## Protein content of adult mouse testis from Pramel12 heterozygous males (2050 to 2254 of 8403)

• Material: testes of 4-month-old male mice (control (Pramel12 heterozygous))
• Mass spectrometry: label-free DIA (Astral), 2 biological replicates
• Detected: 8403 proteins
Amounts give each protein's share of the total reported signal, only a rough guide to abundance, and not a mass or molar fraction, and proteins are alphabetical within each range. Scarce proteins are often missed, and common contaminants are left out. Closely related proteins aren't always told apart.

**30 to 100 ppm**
(Lyso)-N-acylphosphatidylethanolamine lipase (Abhd4) [Q8VD66]; Complex I assembly factor ACAD9, mitochondrial (Acad9) [Q8JZN5]; Golgi resident protein GCP60 (Acbd3) [Q8BMP6]; Acyl-coenzyme A thioesterase 13 (Acot13) [Q9CQR4]; Long-chain-fatty-acid--CoA ligase 1 (Acsl1) [P41216]; Disintegrin and metalloproteinase domain-containing protein 32 (Adam32) [Q8K410]; Alpha-adducin (Add1) [Q9QYC0]; Acylglycerol kinase, mitochondrial (Agk) [Q9ESW4].
Adenylate kinase 7 (Ak7) [Q9D2H2]; Aldehyde dehydrogenase family 3 member A2 (Aldh3a2) [P47740]; Annexin A11 (Anxa11) [P97384]; AP-1 complex subunit sigma-2 (Ap1s2) [Q9DB50]; Acylamino-acid-releasing enzyme (Apeh) [Q8R146]; Adipocyte plasma membrane-associated protein (Apmap) [Q9D7N9]; Apolipoprotein A-IV (Apoa4) [P06728]; MICOS complex subunit Mic26 (Apoo) [Q9DCZ4].
ADP-ribosylation factor GTPase-activating protein 3 (Arfgap3) [Q9D8S3]; Arginine and glutamate-rich protein 1 (Arglu1) [Q3UL36]; Ankyrin repeat and SOCS box protein 6 (Asb6) [Q91ZU1]; Asporin (Aspn) [Q99MQ4]; Ubiquitin-like modifier-activating enzyme ATG7 (Atg7) [Q9D906]; Atlastin-2 (Atl2) [Q6PA06]; Methylglutaconyl-CoA hydratase, mitochondrial (Auh) [Q9JLZ3]; BRISC and BRCA1-A complex member 1 (Babam1) [Q3UI43].
Bcl2-associated agonist of cell death (Bad) [Q61337]; B-cell receptor-associated protein 31 (Bcap31) [Q61335]; Bromodomain-containing protein 3 (Brd3) [Q8K2F0]; Cancer-associated gene 1 protein homolog (Cage1) [Q5IR70]; Cation channel sperm-associated auxiliary subunit beta (Catsperb) [A2RTF1]; Carbonyl reductase [NADPH] 2 (Cbr2) [P08074]; 3-oxoacyl-[acyl-carrier-protein] reductase (Cbr4) [Q91VT4]; Coiled-coil domain-containing protein 186 (Ccdc186) [Q8C9S4].
Cadherin-2 (Cdh2) [P15116]; Cilia- and flagella-associated protein 57 (Cfap57) [Q9D180]; Cilia- and flagella-associated protein 70 (Cfap70) [D3YVL2]; MICOS complex subunit Mic25 (Chchd6) [Q91VN4]; Chromodomain-helicase-DNA-binding protein 1-like (Chd1l) [Q9CXF7]; Choline dehydrogenase, mitochondrial (Chdh) [Q8BJ64]; Ciliary microtubule inner protein 2A (Cimip2a) [Q9D4K5]; Lipid scramblase CLPTM1L (Clptm1l) [Q8BXA5].
Calponin-1 (Cnn1) [Q08091]; CCR4-NOT transcription complex subunit 1 (Cnot1) [Q6ZQ08]; Bifunctional coenzyme A synthase (Coasy) [Q9DBL7]; COP9 signalosome complex subunit 7b (Cops7b) [Q8BV13]; Ceruloplasmin (Cp) [Q61147]; Cysteine-rich protein 1 (Crip1) [P63254]; Cysteine-rich protein 2 (Crip2) [Q9DCT8]; Beta-catenin-like protein 1 (Ctnnbl1) [Q9CWL8].
Cullin-2 (Cul2) [Q9D4H8]; Cylicin-1 (Cylc1) [A0A1B0GR13]; Drebrin-like protein (Dbnl) [Q62418]; Protein DDI1 homolog 2 (Ddi2) [A2ADY9]; Protein DEK (Dek) [Q7TNV0]; Density-regulated protein (Denr) [Q9CQJ6]; Derlin-1 (Derl1) [Q99J56]; Dihydrofolate reductase (Dhfr) [P00375].
DnaJ homolog subfamily B member 6 (Dnajb6) [O54946]; DnaJ homolog subfamily C member 10 (Dnajc10) [Q9DC23]; 5-hydroxymethyl-dUMP N-hydrolase (Dnph1) [Q80VJ3]; Protein DPCD (Dpcd) [Q8BPA8]; Delta(3,5)-Delta(2,4)-dienoyl-CoA isomerase, mitochondrial (Ech1) [O35459]; Proteasome adapter and scaffold protein ECM29 (Ecpas) [Q6PDI5]; EF-hand domain-containing protein 1 (Efhc1) [Q9D9T8]; Alpha-endosulfine (Ensa) [P60840].
GTPase Era, mitochondrial (Eral1) [Q9CZU4]; Enhancer of rudimentary homolog (Erh) [P84089]; Exonuclease 3'-5' domain-containing protein 2 (Exd2) [Q8VEG4]; Protein FAM107B (Fam107b) [Q3TGF2]; Uncharacterized protein FAM241A (Fam241a) [Q9CZL2]; Pre-mRNA 3'-end-processing factor FIP1 (Fip1l1) [Q9D824]; Inactive peptidyl-prolyl cis-trans isomerase FKBP6 (Fkbp6) [Q91XW8]; Filamin-B (Flnb) [Q80X90].
Fibrous sheath CABYR-binding protein (Fscb) [A1EGX6]; Neutral alpha-glucosidase C (Ganc) [Q8BVW0]; Glycine amidinotransferase, mitochondrial (Gatm) [Q9D964]; Grancalcin (Gca) [Q8VC88]; ADP-ribosylation factor-binding protein GGA1 (Gga1) [Q8R0H9]; Growth hormone-inducible transmembrane protein (Ghitm) [Q91VC9]; Beta-galactosidase (Glb1) [P23780]; Glutaminase kidney isoform, mitochondrial (Gls) [D3Z7P3].
Guanine nucleotide-binding protein G(s) subunit alpha isoforms short (Gnas) [P63094]; Golgin subfamily A member 4 (Golga4) [Q91VW5]; Golgi-associated PDZ and coiled-coil motif-containing protein (Gopc) [Q8BH60]; Glypican-4 (Gpc4) [P51655]; Transcription initiation factor IIA subunit 1 (Gtf2a1) [Q99PM3]; Histone H1.0 (H1-0) [P10922]; Probable E3 ubiquitin-protein ligase HERC4 (Herc4) [Q6PAV2]; 3-hydroxyisobutyryl-CoA hydrolase, mitochondrial (Hibch) [Q8QZS1].
Protein Hook homolog 1 (Hook1) [Q8BIL5]; Hydroxysteroid dehydrogenase-like protein 2 (Hsdl2) [Q2TPA8]; Intraflagellar transport protein 25 homolog (Ift25) [Q9D6H2]; Intraflagellar transport protein 27 homolog (Ift27) [Q9D0P8]; Intraflagellar transport protein 70A2 (Ift70a2) [A2AKQ8]; Immunoglobulin-binding protein 1b (Igbp1b) [Q9QZ29]; Protein Red (Ik) [Q9Z1M8]; Integrin beta-1 (Itgb1) [P09055].
Katanin p60 ATPase-containing subunit A-like 1 (Katnal1) [Q8K0T4]; BTB/POZ domain-containing protein KCTD19 (Kctd19) [Q562E2]; Kinesin-like protein KIF2C (Kif2c) [Q922S8]; Kinesin-like protein KIF3B (Kif3b) [Q61771]; Kinesin-associated protein 3 (Kifap3) [P70188]; Kinesin light chain 2 (Klc2) [O88448]; Serine beta-lactamase-like protein LACTB, mitochondrial (Lactb) [Q9EP89]; Mitochondrial proton/calcium exchanger protein (Letm1) [Q9Z2I0].
Leucine-rich repeat-containing protein 57 (Lrrc57) [Q9D1G5]; Alpha-mannosidase 2 (Man2a1) [P27046]; DNA replication licensing factor MCM3 (Mcm3) [P25206]; Transport and Golgi organization protein 1 homolog (Mia3) [Q8BI84]; MICOS complex subunit Mic10 (Micos10) [Q7TNS2]; MIF4G domain-containing protein (Mif4gd) [Q3UBZ5]; Mitochondrial pyruvate carrier 1 (Mpc1) [P63030]; MRG/MORF4L-binding protein (Mrgbp) [Q9DAT2].
Large ribosomal subunit protein uL13m (Mrpl13) [Q9D1P0]; mRNA turnover protein 4 homolog (Mrto4) [Q9D0I8]; Protein LYRIC (Mtdh) [Q80WJ7]; C-1-tetrahydrofolate synthase, cytoplasmic (Mthfd1) [Q922D8]; N-alpha-acetyltransferase 11 (Naa11) [Q3UX61]; N-alpha-acetyltransferase 25, NatB auxiliary subunit (Naa25) [Q8BWZ3]; N-alpha-acetyltransferase 35, NatC auxiliary subunit (Naa35) [Q6PHQ8]; Nicastrin (Ncstn) [P57716].
Protein NDRG3 (Ndrg3) [Q9QYF9]; NADH dehydrogenase [ubiquinone] 1 alpha subcomplex subunit 11 (Ndufa11) [Q9D8B4]; Cancer-related nucleoside-triphosphatase homolog (Ntpcr) [Q9CQA9]; NudC domain-containing protein 3 (Nudcd3) [Q8R1N4]; Nucleoporin p58/p45 (Nup58) [Q8R332]; Nuclear pore glycoprotein p62 (Nup62) [Q63850]; Occludin (Ocln) [Q61146]; Oxysterol-binding protein 1 (Osbp) [Q3B7Z2].
Oxysterol-binding protein-related protein 11 (Osbpl11) [Q8CI95]; OTU domain-containing protein 4 (Otud4) [B2RRE7]; Succinyl-CoA:3-ketoacid coenzyme A transferase 1, mitochondrial (Oxct1) [Q9D0K2]; Serine/threonine-protein kinase PAK 2 (Pak2) [Q8CIN4]; Poly(A) polymerase alpha (Papola) [Q61183]; Propionyl-CoA carboxylase beta chain, mitochondrial (Pccb) [Q99MN9]; Phosphatidylcholine transfer protein (Pctp) [P53808]; [Pyruvate dehydrogenase (acetyl-transferring)] kinase isozyme 2, mitochondrial (Pdk2) [Q9JK42].
PDZ and LIM domain protein 1 (Pdlim1) [O70400]; Glucose 1,6-bisphosphate synthase (Pgm2l1) [Q8CAA7]; Phosphatidylinositol-binding clathrin assembly protein (Picalm) [Q7M6Y3]; Bifunctional polynucleotide phosphatase/kinase (Pnkp) [Q9JLV6]; Patatin-like phospholipase domain-containing protein 7 (Pnpla7) [A2AJ88]; DNA polymerase epsilon subunit 3 (Pole3) [Q9JKP7]; Peptidyl-prolyl cis-trans isomerase-like 1 (Ppil1) [Q9D0W5]; Protein phosphatase 1A (Ppm1a) [P49443].
Serine/threonine-protein phosphatase 2A 55 kDa regulatory subunit B alpha isoform (Ppp2r2a) [Q6P1F6]; Major prion protein (Prnp) [P04925]; Serine protease 52 (Prss52) [Q9D9M0]; Serine protease 55 (Prss55) [Q14BX2]; Small ribosomal subunit protein mS39 (Ptcd3) [Q14C51]; Queuosine 5'-phosphate N-glycosylase/hydrolase (QNG1) [G3X8U3]; Guanine nucleotide exchange factor MSS4 (Rabif) [Q91X96]; Ran-binding protein 3 (Ranbp3) [Q9CT10].
RNA-binding protein 3 (Rbm3) [O89086]; Receptor expression-enhancing protein 5 (Reep5) [Q60870]; RAB11-binding protein RELCH (Relch) [Q148V7]; Reticulophagy regulator 2 (Retreg2) [Q6NS82]; GTP-binding protein Rheb (Rheb) [Q921J2]; E3 ubiquitin-protein ligase RNF126 (Rnf126) [Q91YL2]; Replication protein A 14 kDa subunit (Rpa3) [Q9CQ71]; Large ribosomal subunit protein eL29 (Rpl29) [P47915].
Ras suppressor protein 1 (Rsu1) [Q01730]; Deoxynucleoside triphosphate triphosphohydrolase SAMHD1 (Samhd1) [Q60710]; Protein strawberry notch homolog 1 (Sbno1) [Q689Z5]; Secretory carrier-associated membrane protein 2 (Scamp2) [Q9ERN0]; Splicing factor 3B subunit 5 (Sf3b5) [Q923D4]; Serine hydroxymethyltransferase, mitochondrial (Shmt2) [Q9CZN7]; Serine/threonine-protein kinase SIK3 (Sik3) [Q6P4S6]; Mitochondrial dicarboxylate carrier (Slc25a10) [Q9QZD8].
Beta-2-syntrophin (Sntb2) [Q61235]; Sterol O-acyltransferase 1 (Soat1) [Q61263]; Proto-oncogene tyrosine-protein kinase Src (Src) [P05480]; Serine/arginine repetitive matrix protein 1 (Srrm1) [Q52KI8]; Steryl-sulfatase (Sts) [P50427]; Syntaxin-7 (Stx7) [O70439]; SURP and G-patch domain-containing protein 2 (Sugp2) [Q8CH09]; Symplekin (Sympk) [Q80X82].
Transcription initiation factor TFIID subunit 7-like (Taf7l) [Q9D3R9]; TBC1 domain family member 1 (Tbc1d1) [Q60949]; Nucleolysin TIAR (Tial1) [P70318]; Transmembrane and coiled-coil domain-containing protein 2 (Tmco2) [P0C1V4]; Transmembrane protein 190 (Tmem190) [Q9D2E9]; Transmembrane protein 230 (Tmem230) [Q8CIB6]; Transmembrane protein 239 (Tmem239) [Q9DA47]; Protein disulfide-isomerase TMX3 (Tmx3) [Q8BXZ1].
TOM1-like protein 2 (Tom1l2) [Q5SRX1]; Mitochondrial import receptor subunit TOM22 homolog (Tomm22) [Q9CPQ3]; TNF receptor-associated factor 2 (Traf2) [P39429]; Translocating chain-associated membrane protein 1 (Tram1) [Q91V04]; Tumor susceptibility gene 101 protein (Tsg101) [Q61187]; Speckle targeted PIP5K1A-regulated poly(A) polymerase (Tut1) [Q8R3F9]; Ubiquitin-associated protein 2-like (Ubap2l) [Q80X50]; Ubiquitin-conjugating enzyme E2 J1 (Ube2j1) [Q9JJZ4].
Ubiquitin-protein ligase E3A (Ube3a) [O08759]; Ubiquitin conjugation factor E4 A (Ube4a) [E9Q735]; Ubiquitin-fold modifier-conjugating enzyme 1 (Ufc1) [Q9CR09]; Ubiquitin carboxyl-terminal hydrolase 19 (Usp19) [Q3UJD6]; Vacuolar protein sorting-associated protein 28 homolog (Vps28) [Q9D1C8]; V-set and immunoglobulin domain-containing protein 1 (Vsig1) [Q9D2J4]; WW domain-binding protein 11 (Wbp11) [Q923D5]; WD repeat-containing protein 48 (Wdr48) [Q8BH57].
Pre-mRNA-splicing factor SYF1 (Xab2) [Q9DCD2]; X-ray repair cross-complementing protein 5 (Xrcc5) [P27641]; Tyrosine--tRNA ligase, cytoplasmic (Yars1) [Q91WQ3]; Threonylcarbamoyl-AMP synthase (Yrdc) [Q3U5F4]; Zinc finger RNA-binding protein (Zfr) [O88532].